## Sus scrofa XP_005669508.1 – tetranectin

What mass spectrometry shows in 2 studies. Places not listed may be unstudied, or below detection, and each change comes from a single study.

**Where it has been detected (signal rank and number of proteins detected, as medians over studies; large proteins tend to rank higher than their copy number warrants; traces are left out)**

* triceps brachii muscle; rank 510 of 950 (1 study)
* skeletal muscle (thigh); rank 690 of 1700 (1 study)
* skeletal muscle (upper arm); rank 660 of 1600 (1 study)
* skeletal muscle; rank 700 of 1800 (2 studies, 520 to 880)

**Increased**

* skeletal muscle of domestic pigs; DMD exon 52 deletion vs wild type, younger than 1 week: 3.1-fold (n=4)